## Library-matched small molecules in brewed Coffea arabica coffee

Brewed coffee made with hot water from ground or whole Coffea arabica beans was extracted in ethanol and analysed by reverse-phase liquid chromatography with positive-mode tandem mass spectrometry. Compounds were named by matching fragment spectra to reference libraries, so the list covers only what the libraries recognise. Coffee beans are rich in hydroxycinnamic acid esters such as chlorogenic acids, and roasting produces many further compounds, including cyclic dipeptides.

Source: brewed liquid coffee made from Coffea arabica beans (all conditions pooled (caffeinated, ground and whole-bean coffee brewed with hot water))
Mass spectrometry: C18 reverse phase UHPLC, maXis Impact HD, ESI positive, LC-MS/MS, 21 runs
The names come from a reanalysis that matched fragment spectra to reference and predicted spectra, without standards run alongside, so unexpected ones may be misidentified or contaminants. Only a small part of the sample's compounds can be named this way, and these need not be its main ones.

N-Caffeoyltryptophan: identified in 21 of 21 runs; Caffeoylcholine: identified in 19 of 21 runs; 3,4-Dimethoxycinnamic acid: identified in 18 of 21 runs; cyclo(Tyr-Pro): identified in 8 of 21 runs; N-Acetyltryptophan: identified in 4 of 21 runs; Chlorogenic acid: identified in 2 of 21 runs.

Most of the matched compounds are hydroxycinnamic acid derivatives: caffeic acid conjugated to tryptophan or choline, the methylated 3,4-dimethoxycinnamic acid, and chlorogenic acid, the caffeoyl ester of quinic acid. cyclo(Tyr-Pro) belongs to the diketopiperazines, which form from proteins during roasting and add to coffee bitterness. Library matching misses many major coffee constituents, so the short list is not a full inventory.